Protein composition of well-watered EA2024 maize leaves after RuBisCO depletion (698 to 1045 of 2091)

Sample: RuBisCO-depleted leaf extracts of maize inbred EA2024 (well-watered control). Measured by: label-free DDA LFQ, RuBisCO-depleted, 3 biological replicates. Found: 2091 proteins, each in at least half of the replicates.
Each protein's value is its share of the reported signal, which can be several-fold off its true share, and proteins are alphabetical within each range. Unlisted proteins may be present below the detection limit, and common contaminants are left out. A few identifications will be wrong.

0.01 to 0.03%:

| id | protein name |
| --- | --- |
| A0A096RRR4 | 60S ribosomal protein L3-1 |
| A0A1D6EPY9 | Alpha/beta-Hydrolases superfamily protein |
| A0A1D6ESW5 | Pyruvate dehydrogenase E1 component subunit beta |
| A0A1D6F5N8 | Haloacid dehalogenase-like hydrolase domain-containing protein |
| A0A1D6FJA8 | 60S ribosomal protein L28-1 |
| A0A1D6H8U5 | 3-oxoacyl-[acyl-carrier-protein] reductase chloroplastic |
| A0A1D6HWS1 | Dirigent protein |
| A0A1D6HXL4 | Spermidine synthase 2 |
| A0A1D6IBB4 | Glutathione S-transferase F9 |
| A0A1D6IQM5 | Ubiquitin-activating enzyme E1 2 |
| A0A1D6IXG3 | Argininosuccinate synthase chloroplastic |
| A0A1D6JQB3 | Omega-amidase chloroplastic |
| A0A1D6JTE3 | Superoxide dismutase |
| A0A1D6KRE0 | Membrane steroid-binding protein 1 |
| A0A1D6L9A0 | 40S ribosomal protein S26 |
| A0A1D6LHB1 | Dirigent protein |
| A0A1D6MDL1 | 40S ribosomal protein S12 |
| A0A1D6MQ88 | 26S proteasome non-ATPase regulatory subunit 14-like protein |
| A0A1D6N0J3 | Thioredoxin Y1 chloroplastic |
| A0A1D6N6M3 | Ribosomal protein |
| A0A1D6PEU0 | ATP-dependent Clp protease ATP-binding subunit CLPT1 chloroplastic |
| A0A1D6PH52 | ATP synthase subunit gamma |
| A0A1D6QQ59 | KH domain-containing protein |
| A0A1D6QTB3 | Bifunctional protein FolD 4 chloroplastic |
| ABP1 | Auxin-binding protein 1 |
| ahsa_0 | Activator heat shock protein ATPase |
| B4F840 | Putative aldo-keto reductase 4 |
| B4F9B2 | Acetyl-CoA acetyltransferase, cytosolic 1 |
| B4F9G1 | Aspartate aminotransferase |
| B4FAE1 | Ras-related protein RABD2c |
| B4FAL8 | Selenium-binding protein 3 |
| B4FE30 | 10 kDa chaperonin |
| B4FFF1 | Ran-binding protein 1 homolog a |
| B4FGF5 | Hydroxyacylglutathione hydrolase cytoplasmic |
| B4FH88 | Bifunctional protein FolD 2 |
| B4FH99 | Thylakoid lumenal protein TL20.3 chloroplastic |
| B4FHX3 | 60S ribosomal protein L23 |
| B4FIH9 | Xylose isomerase |
| B4FLS8 | 12-oxo-phytodienoic acid reductase5 |
| B4FMY6 | V-type proton ATPase subunit C |
| B4FQM2 | Pyrophosphate--fructose 6-phosphate 1-phosphotransferase subunit beta |
| B4FR03 | Nucleic acid-binding OB-fold-like protein |
| B4FR80 | Post-illumination chlorophyll fluorescence increase |
| B4FSA7 | ADP,ATP carrier protein |
| B4FTW8 | 26S proteasome non-ATPase regulatory subunit 13 homolog A |
| B4FU88 | Peroxidase |
| B4FUE0 | Obg-like ATPase 1 |
| B4FVB1 | Actin-7 |
| B4FVK0 | Arginine--tRNA ligase chloroplastic/mitochondrial |
| B4FVL1 | 26S proteasome non-ATPase regulatory subunit 6-like protein |
| B4FYX0 | Transcription factor Pur-alpha 1 |
| B4G0S0 | Putative ADP-ribosylation factor GTPase-activating protein AGD11 |
| B4G195 | Glutamate-oxaloacetate transaminase5 |
| B4G1B7 | Cysteine sulfinate desulfinase/cysteine desulfurase and related enzymes |
| B4G1P1 | Glutamine synthetase |
| B6SIA2 | 40S ribosomal protein S26 |
| B6SX73 | 60S ribosomal protein L35-1 |
| B6TFS9 | 14-3-3-like protein A |
| B6TIJ2 | Acetylornithine deacetylase |
| B6TIP7 | Peptidyl-prolyl cis-trans isomerase |
| B6TM55 | APx1-Cytosolic Ascorbate Peroxidase |
| B6TNC0 | Ankyrin repeat domain-containing protein 2A |
| B6UAV8 | 60S ribosomal protein L18a |
| B8A1P1 | Glutathione peroxidase |
| B8A367 | Cysteine synthase |
| BX6 | DIBOA-glucoside dioxygenase BX6 |
| C0HFQ0 | Thioredoxin superfamily protein |
| C0P317 | Phosphoenolpyruvate/phosphate translocator 1 chloroplastic |
| C0P455 | 60S ribosomal protein L4-1 |
| C0P4T5 | Aspartate--tRNA ligase 2 cytoplasmic |
| C0P558 | UBP1-associated protein 2C |
| C0P5B0 | Asparaginyl-tRNA synthetase, cytoplasmic 3 |
| C0P848 | Formate dehydrogenase, mitochondrial |
| C0PD84 | Aspartyl protease AED1 |
| C4J410 | Heat shock 70 kDa protein |
| cc3 | Cysteine proteinase inhibitor |
| HMGIY2 | HMG-Y-related protein A |
| K7TQJ7 | Eukaryotic translation initiation factor isoform 4G-2 |
| K7TY03 | Alanine--tRNA ligase |
| K7UW74 | Dihydrolipoyl dehydrogenase |
| LOC100191512 | Acyltransferase |
| LOC100192072 | Fasciclin-like arabinogalactan protein 6 |
| LOC100192106 | Patellin-1 |
| LOC100193006 | Acyl carrier protein |
| LOC100193705 | Alanine aminotransferase 2 mitochondrial |
| LOC100193714 | Universal stress family protein |
| LOC100272818 | Aspartyl protease AED1 |
| LOC100272860 | Peptidylprolyl isomerase |
| LOC100272913 | Fructose-bisphosphate aldolase |
| LOC100272914 | Red chlorophyll catabolite reductase chloroplastic |
| LOC100273026 | Cytochrome b6-f complex iron-sulfur subunit |
| LOC100273121 | Carboxypeptidase |
| LOC100273146 | ABC transporter I family member 6 chloroplastic |
| LOC100273206 | Early nodulin-like protein 9 |
| LOC100273459 | Electron carrier/ electron transporter/ iron ion binding protein |
| LOC100275940 | Nucleic acid-binding OB-fold-like protein |
| LOC100276451 | Uncharacterized protein |
| LOC100276695 | Osmotin-like protein OSM34 |
| LOC100276918 | 2-C-methyl-D-erythritol 2,4-cyclodiphosphate synthase |
| LOC100276924 | Metallo-hydrolase/oxidoreductase superfamily protein |
| LOC100277436 | YCF37-like protein |
| LOC100279424 | GLABRA2 expression modulator |
| LOC100279565 | Pyruvate phosphate dikinase regulatory protein 2 |
| LOC100280390 | Glutathione S-transferase family protein |
| LOC100281854 | NAD(P)H-dependent oxidoreductase |
| LOC100282470 | 26S proteasome non-ATPase regulatory subunit 8 homolog A |
| LOC100282762 | DNA repair protein RAD23 |
| LOC100282986 | Multiple organellar RNA editing factor 8 chloroplastic/mitochondrial |
| LOC100283555 | Proline--tRNA ligase chloroplastic/mitochondrial |
| LOC100283778 | Glycine-rich RNA-binding protein 2 |
| LOC100284565 | Stem 28 kDa glycoprotein |
| LOC100284721 | 3-N-debenzoyl-2-deoxytaxol N-benzoyltransferase |
| LOC100285226 | 14-3-3-like protein |
| LOC100285458 | Photosystem I reaction center subunit V |
| LOC100382120 | Monodehydroascorbate reductase 1 peroxisomal |
| LOC100382672 | Protein THYLAKOID FORMATION 1 chloroplastic |
| LOC100383166 | Plastidal glycolate/glycerate translocator 1 chloroplastic |
| LOC100501088 | Lipase-like |
| LOC103635254 | Peroxidase |
| LOC103645947 | AICARFT/IMPCHase bienzyme family protein |
| LOC103653993 | Outer envelope membrane protein 7 |
| LOC107648858 | Coiled-coil domain-containing protein |
| LOC542177 | Pyruvate kinase |
| LOC542720 | Pathogenesis related protein5 |
| LOC732753 | Cysteine proteinase inhibitor |
| NIR | Ferredoxin--nitrite reductase, chloroplastic |
| OPR7 | 12-oxo-phytodienoic acid reductase7 |
| Orphan136 | Orphans transcription factor |
| P00056 | Cytochrome c |
| P23444 | Histone H1 |
| P80680 | Ferredoxin-thioredoxin reductase, variable chain |
| PDS1 | 15-cis-phytoene desaturase, chloroplastic/chromoplastic |
| PER66 | Peroxidase 66 |
| pis7 | Protease inhibitor |
| Q9ZQX9 | 40S ribosomal protein S27 |
| RPL10 | Large ribosomal subunit protein uL16 |
| rpl22 | Large ribosomal subunit protein uL22c |
| RPP2B | Large ribosomal subunit protein P2B |
| RPS11 | Small ribosomal subunit protein uS17 |
| rps15-A | Small ribosomal subunit protein uS15c |
| rps18 | Small ribosomal subunit protein bS18c |
| rps2 | Small ribosomal subunit protein uS2c |
| TUBA5/TUBA6 | Tubulin alpha-5 chain |
| ZBP14 | 14 kDa zinc-binding protein |
| ZEAMMB73_Zm00001d002408 | CHL-CPN10 |
| ZEAMMB73_Zm00001d002451 | Hydrogen peroxide-induced 1 |
| ZEAMMB73_Zm00001d002815 | NAD(P)H-quinone oxidoreductase subunit M chloroplastic |
| ZEAMMB73_Zm00001d003379 | Major latex protein 22 |
| ZEAMMB73_Zm00001d003566 | 26S proteasome non-ATPase regulatory subunit 11-like protein |
| ZEAMMB73_Zm00001d005346 | Aldo-keto reductase/ oxidoreductase |
| ZEAMMB73_Zm00001d007073 | Carboxypeptidase |
| ZEAMMB73_Zm00001d008203 | Protoporphyrinogen oxidase |
| ZEAMMB73_Zm00001d008218 | Coatomer subunit beta |
| ZEAMMB73_Zm00001d009567 | Fasciclin-like arabinogalactan protein 7 |
| ZEAMMB73_Zm00001d009740 | Plasminogen activator inhibitor 1 RNA-binding protein |
| ZEAMMB73_Zm00001d010321 | Pyruvate, phosphate dikinase |
| ZEAMMB73_Zm00001d011513 | Polynucleotidyl transferase ribonuclease H-like superfamily protein |
| ZEAMMB73_Zm00001d011854 | Villin-2 |
| ZEAMMB73_Zm00001d012161 | 60S ribosomal protein L5-1 homolog b |
| ZEAMMB73_Zm00001d013223 | Retrovirus-related Pol polyprotein LINE-1 |
| ZEAMMB73_Zm00001d014341 | Peroxidase |
| ZEAMMB73_Zm00001d015134 | Putative ATP synthase 24 kDa subunit mitochondrial |
| ZEAMMB73_Zm00001d015356 | 4-hydroxyphenylpyruvate dioxygenase |
| ZEAMMB73_Zm00001d017091 | Isocitrate dehydrogenase |
| ZEAMMB73_Zm00001d017401 | Hsp70-Hsp90 organizing protein 3 |
| ZEAMMB73_Zm00001d018184 | Flavonol synthase1 |
| ZEAMMB73_Zm00001d018412 | 50S ribosomal protein L9 chloroplastic |
| ZEAMMB73_Zm00001d018535 | Brick1 |
| ZEAMMB73_Zm00001d019287 | Protein transport protein SEC13 homolog B |
| ZEAMMB73_Zm00001d020201 | 60S ribosomal protein L35a-2 |
| ZEAMMB73_Zm00001d021965 | Peroxidase |
| ZEAMMB73_Zm00001d021999 | Nuclear transport factor 2 (NTF2) family protein with RNA binding (RRM-RBD-RNP motifs) domain |
| ZEAMMB73_Zm00001d022203 | FAD/NAD(P)-binding oxidoreductase family protein |
| ZEAMMB73_Zm00001d022630 | Extracellular ribonuclease LE |
| ZEAMMB73_Zm00001d023376 | Aluminum-induced protein homolog1 |
| ZEAMMB73_Zm00001d023943 | Coatomer subunit delta |
| ZEAMMB73_Zm00001d023990 | Putative alcohol dehydrogenase superfamily protein |
| ZEAMMB73_Zm00001d024635 | Chaperone protein dnaJ A6 chloroplastic |
| ZEAMMB73_Zm00001d025545 | Zeaxanthin epoxidase, chloroplastic |
| ZEAMMB73_Zm00001d028207 | ATP synthase subunit gamma |
| ZEAMMB73_Zm00001d030895 | Adenine phosphoribosyltransferase 1 |
| ZEAMMB73_Zm00001d031856 | Glutaredoxin-C5 chloroplastic |
| ZEAMMB73_Zm00001d032010 | 26S proteasome non-ATPase regulatory subunit 3 homolog A |
| ZEAMMB73_Zm00001d032370 | Co-chaperone protein SBA1 |
| ZEAMMB73_Zm00001d034602 | Methylenetetrahydrofolate reductase (NADH) 1 |
| ZEAMMB73_Zm00001d035646 | Protein kinase |
| ZEAMMB73_Zm00001d035737 | D-glycerate 3-kinase chloroplastic |
| ZEAMMB73_Zm00001d036024 | Aldo/keto reductase AKR1 |
| ZEAMMB73_Zm00001d037180 | Gibberellin receptor GID1L2 |
| ZEAMMB73_Zm00001d037384 | Glycosyltransferase |
| ZEAMMB73_Zm00001d042620 | NAD(P)H-quinone oxidoreductase subunit N chloroplastic |
| ZEAMMB73_Zm00001d043167 | PsbP domain-containing protein 6 chloroplastic |
| ZEAMMB73_Zm00001d043601 | Malic enzyme |
| ZEAMMB73_Zm00001d045027 | 3-oxoacyl-[acyl-carrier-protein] synthase I chloroplastic |
| ZEAMMB73_Zm00001d045893 | Retrovirus-related Pol polyprotein LINE-1 |
| ZEAMMB73_Zm00001d047282 | Protein SPIRAL1 |
| ZEAMMB73_Zm00001d048627 | ATP-citrate synthase alpha chain protein 3 |
| ZEAMMB73_Zm00001d049351 | Thioesterase superfamily protein |
| ZEAMMB73_Zm00001d049552 | 60S ribosomal protein L34-3 |
| ZEAMMB73_Zm00001d050150 | Adenylate kinase 5 chloroplastic |

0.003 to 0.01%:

| id | protein |
| --- | --- |
| A0A1D6E958 | Protease Do-like 8 chloroplastic |
| A0A1D6EC22 | Glycine--tRNA ligase mitochondrial 1 |
| A0A1D6EDK4 | Acetyl-CoA carboxylase2 |
| A0A1D6H6Z2 | Acetyltransferase component of pyruvate dehydrogenase complex |
| A0A1D6HUR0 | Uncharacterized protein |
| A0A1D6IK08 | Phospho-2-dehydro-3-deoxyheptonate aldolase |
| A0A1D6IKK3 | PLASMODESMATA CALLOSE-BINDING PROTEIN 5 |
| A0A1D6J770 | Protein TIC 40 chloroplastic |
| A0A1D6L3U6 | Aluminum induced protein with YGL and LRDR motifs |
| A0A1D6LKF6 | Serine/threonine-protein phosphatase 2A 65 kDa regulatory subunit A beta isoform |
| A0A1D6LVZ8 | Putative LIM-type zinc finger domain family protein |
| A0A1D6N4X3 | 60S ribosomal protein L5-1 homolog a |
| A0A1D6PYC0 | Nascent polypeptide-associated complex subunit alpha-like protein 3 |
| A0A1D6QCG6 | T-complex protein 1 subunit alpha |
| A0A1D6QRC6 | Fumarylacetoacetase |
| A0A1D6QSG2 | Cullin-associated NEDD8-dissociated protein 1 |
| B4F8L9 | Vacuolar protein sorting-associated protein 32 homolog 1 |
| B4F8P4 | Anthranilate synthase alpha subunit 2 chloroplastic |
| B4F9R4 | 60S ribosomal protein L2 |
| B4FA27 | Alpha-galactosidase |
| B4FFA7 | Enoyl-[acyl-carrier-protein] reductase |
| B4FIB2 | Ras-related protein RABA1d |
| B4FQP4 | 4-coumarate--CoA ligase 1 |
| B4FR28 | Uracil phosphoribosyltransferase chloroplastic |
| B4G066 | Methylmalonate-semialdehyde dehydrogenase [acylating] mitochondrial |
| B4G1R3 | Ras-related protein RABH1b |
| B4G1Z5 | Indole-3-glycerol phosphate synthase chloroplastic |
| B6SMQ5 | Triose phosphate isomerase5 |
| B6SUH9 | PsbP domain-containing protein 3 chloroplastic |
| B6SYF5 | Peptidylprolyl isomerase |
| B6SZN2 | ATP-dependent Clp protease ATP-binding subunit CLPT1 chloroplastic |
| B6T346 | THO complex subunit 4B |
| B6T5N2 | Glutathione peroxidase |
| B6T904 | UMP-CMP kinase |
| B6T9S6 | Retrotransposon protein SINE subclass |
| B6THH7 | Isoamyl acetate-hydrolyzing esterase |
| B6TMW7 | Transaminase/ transferase, transferring nitrogenous groups |
| B6TQ08 | Actin-1 |
| B6TRV8 | ARM repeat superfamily protein |
| B8A2B0 | Aspartic proteinase A1 |
| B8A312 | Glucose-6-phosphate 1-epimerase |
| B8A372 | Succinate dehydrogenase [ubiquinone] flavoprotein subunit, mitochondrial |
| Bx8 | DIMBOA UDP-glucosyltransferase BX8 |
| C0HDZ6 | Actin-7 |
| C0P406 | Vesicle-fusing ATPase |
| C0P4D6 | 26S proteasome non-ATPase regulatory subunit 12 homolog B |
| CCP1 | Cysteine proteinase 1 |
| CRT | Calreticulin |
| GLSF | Ferredoxin-dependent glutamate synthase, chloroplastic |
| hsbp1 | Heat shock factor-binding protein 1 |
| K7UR93 | Ubiquitin family protein |
| K7VI04 | Glutamate--cysteine ligase chloroplastic |
| LKHA4_1 | Leukotriene A-4 hydrolase |
| LOC100191408 | Heat shock 70 kDa protein, mitochondrial |
| LOC100191631 | Beta-galactosidase |
| LOC100191635 | Uncharacterized protein |
| LOC100192117 | Pathogenesis-related protein 10 |
| LOC100272718 | Clavaminate synthase-like protein |
| LOC100273340 | Glycine cleavage system H protein |
| LOC100273366 | 50S ribosomal protein L15 chloroplastic |
| LOC100273952 | Xylem bark cysteine peptidase 3 |
| LOC100274039 | Early nodulin-like protein 16 |
| LOC100274227 | 40S ribosomal protein S7 |
| LOC100274265 | Dihydropyrimidine dehydrogenase (NADP(+)) chloroplastic |
| LOC100274270 | Ribosomal protein L19 |
| LOC100275367 | Uncharacterized protein |
| LOC100275878 | Thylakoid soluble phosphoprotein TSP9 |
| LOC100281068 | Fructose-1,6-bisphosphatase |
| LOC100281366 | Violaxanthin de-epoxidase1 |
| LOC100281836 | HDDC2 protein |
| LOC100281999 | Peptide-methionine (R)-S-oxide reductase |
| LOC100282160 | CBS domain containing protein |
| LOC100282692 | Tropinone reductase |
| LOC100282948 | ATP-citrate synthase |
| LOC100283201 | Minor allergen Alt a 7 |
| LOC100284546 | Macrophage migration inhibitory factor |
| LOC100284613 | 40S ribosomal protein S16 |
| LOC100285301 | Rieske domain containing protein |
| LOC100285351 | mitochondrial import inner membrane translocase subunit TIM13 |
| LOC100285758 | Peptidylprolyl isomerase |
| LOC100382451 | 30S ribosomal protein S6 alpha chloroplastic |
| LOC100384793 | Alanine aminotransferase9 |
| LOC100422791 | Nascent polypeptide-associated complex subunit beta |
| LOC103630457 | GroES-like zinc-binding alcohol dehydrogenase family protein |
| LOC103634744 | Putative peptidyl-prolyl cis-trans isomerase family protein |
| LOC103649606 | Lecithin-cholesterol acyltransferase-like 1 |
| LOC105667212 | Nascent polypeptide-associated complex subunit beta |
| LOC541901 | Isopentenyl pyrophosphate isomerase1 |
| LOC542172 | GTP-binding protein SAR1A |
| LOC542519 | Peptidylprolyl isomerase |
| LOC542629 | Glutathione S-transferase 6 |
| mis1 | Putative aldehyde dehydrogenase MIS1 |
| ndhF | NAD(P)H-quinone oxidoreductase subunit 5, chloroplastic |
| ndhI | NAD(P)H-quinone oxidoreductase subunit I, chloroplastic |
| O80413 | Mitochondrial phosphate transporter1 |
| P40280 | Histone H2A |
| PDIL1-2 | Protein disulfide-isomerase |
| PNSL1 | Photosynthetic NDH subunit of lumenal location 1 chloroplastic |
| Q9ZT66 | Endo-1,3;1,4-beta-D-glucanase |
| RP-P0 | Large ribosomal subunit protein uL10 |
| rps12-A | Small ribosomal subunit protein uS12cz/uS12cy |
| RPS13_2 | 30S ribosomal protein S13 chloroplastic |
| ZEAMMB73_Zm00001d002880 | 3-isopropylmalate dehydrogenase |
| ZEAMMB73_Zm00001d003457 | PLAT domain-containing protein 3 |
| ZEAMMB73_Zm00001d003612 | Translocon Tic40 |
| ZEAMMB73_Zm00001d007757 | DEAD-box ATP-dependent RNA helicase 52 |
| ZEAMMB73_Zm00001d011362 | PsbP domain-containing protein 5 chloroplastic |
| ZEAMMB73_Zm00001d011363 | Putative oxidoreductase, aldo/keto reductase family protein |
| ZEAMMB73_Zm00001d013277 | Retrovirus-related Pol polyprotein LINE-1 |
| ZEAMMB73_Zm00001d014192 | ACT domain-containing protein ACR11 |
| ZEAMMB73_Zm00001d015976 | Putative lactoylglutathione lyase chloroplastic |
| ZEAMMB73_Zm00001d016826 | Proline-rich family protein |
| ZEAMMB73_Zm00001d017769 | Ornithine carbamoyltransferase chloroplastic |
| ZEAMMB73_Zm00001d018036 | Arsenical pump-driving ATPase |
| ZEAMMB73_Zm00001d019899 | Rhodanese-like domain-containing protein 9 chloroplastic |
| ZEAMMB73_Zm00001d021572 | UDP-glycosyltransferase 71B1 |
| ZEAMMB73_Zm00001d021596 | Adenosine 5-phosphosulfate reductase-like1 |
| ZEAMMB73_Zm00001d021881 | Root border cell-specific protein |
| ZEAMMB73_Zm00001d022025 | WPP domain-containing protein 2 |
| ZEAMMB73_Zm00001d022457 | Peroxidase |
| ZEAMMB73_Zm00001d022469 | Putative histone-arginine methyltransferase 1.4 |
| ZEAMMB73_Zm00001d022510 | 4-alpha-glucanotransferase DPE2 |
| ZEAMMB73_Zm00001d022622 | 3-dehydroquinate synthase chloroplastic |
| ZEAMMB73_Zm00001d023792 | Phosphoglucan water dikinase chloroplastic |
| ZEAMMB73_Zm00001d023973 | Cysteine proteinases superfamily protein |
| ZEAMMB73_Zm00001d025166 | Putative quinone-oxidoreductase homolog chloroplastic |
| ZEAMMB73_Zm00001d026603 | Magnesium-chelatase subunit ChlH chloroplastic |
| ZEAMMB73_Zm00001d027330 | Remorin |
| ZEAMMB73_Zm00001d027966 | Protein CutA chloroplastic |
| ZEAMMB73_Zm00001d028218 | Methionine--tRNA ligase cytoplasmic |
| ZEAMMB73_Zm00001d030934 | cAMP-regulated phosphoprotein 19-related protein |
| ZEAMMB73_Zm00001d031621 | 5-methylthioadenosine/S-adenosylhomocysteine nucleosidase 2 |
| ZEAMMB73_Zm00001d031799 | 3-beta hydroxysteroid dehydrogenase/isomerase |
| ZEAMMB73_Zm00001d034318 | Obg-like ATPase 1 |
| ZEAMMB73_Zm00001d034739 | Acylpyruvase FAHD1, mitochondrial |
| ZEAMMB73_Zm00001d035561 | Dirigent protein |
| ZEAMMB73_Zm00001d036630 | Filamentation temperature-sensitive H 2B |
| ZEAMMB73_Zm00001d041824 | Tat pathway signal sequence family protein |
| ZEAMMB73_Zm00001d043195 | Metacaspase-6 |
| ZEAMMB73_Zm00001d043514 | Putative 3-hydroxyisobutyrate dehydrogenase-like 1 mitochondrial |
| ZEAMMB73_Zm00001d044434 | Putative inactive receptor kinase |
| ZEAMMB73_Zm00001d044916 | Acylaminoacyl-peptidase1 |
| ZEAMMB73_Zm00001d045221 | Thiol protease SEN102 |
| ZEAMMB73_Zm00001d045539 | Acyl-CoA-binding protein |
| ZEAMMB73_Zm00001d046135 | Protein DJ-1 homolog B |
| ZEAMMB73_Zm00001d046593 | Purple acid phosphatase |
| ZEAMMB73_Zm00001d049965 | Ribonucleoprotein |
| ZEAMMB73_Zm00001d052684 | O-methyltransferase ZRP4 |